**Ahy_A07g033729 – Aldehyde dehydrogenase, Arachis hypogaea [A0A445C9X6]**

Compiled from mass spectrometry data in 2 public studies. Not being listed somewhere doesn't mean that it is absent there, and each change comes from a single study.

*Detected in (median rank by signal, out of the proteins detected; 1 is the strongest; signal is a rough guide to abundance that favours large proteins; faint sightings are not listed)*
gynophore; rank 880 of 5700 (1 study)
seed; rank 1100 of 3100 (1 study)

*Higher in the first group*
gynophores (pegs) of field-grown peanut cultivar Huayu 25 | underground pegs (5 days in soil) vs aerial pegs | 1.6-fold (n=3)